**Probable splicing factor, arginine/serine-rich 5 (rsp-5) in Caenorhabditis elegans**

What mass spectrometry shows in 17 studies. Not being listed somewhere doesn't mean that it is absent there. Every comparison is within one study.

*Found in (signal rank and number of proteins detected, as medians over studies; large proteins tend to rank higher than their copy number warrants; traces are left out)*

• whole body: rank 1600 of 5200 (5 studies, 1200 to 2900)
• L4 larva: rank 1700 of 6000 (1 study)
• whole animal: rank 1600 of 5000 (3 studies, 1400 to 2800)
• gonad: rank 1300 of 2700 (1 study)
• young adult: rank 1900 of 5200 (2 studies, 980 to 2800)
• whole organism: rank 2000 of 4100 (4 studies, 1300 to 2200)

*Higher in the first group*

• day 6 vs day 0, wild type [insoluble protein aggregates from Caenorhabditis elegans]: 1.6× (n=3)

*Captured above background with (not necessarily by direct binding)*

• UV-crosslinked vs non-crosslinked oligo(dT) capture, wild type [oligo(dT) pull-downs from young adult wild-type Caenorhabditis elegans worms]: 23× (n=2)
• UV-crosslinked vs non-crosslinked oligo(dT) capture, vhl-1(ok161) mutant [oligo(dT) pull-downs from young adult vhl-1(ok161) mutant Caenorhabditis elegans worms]: 11× (n=2)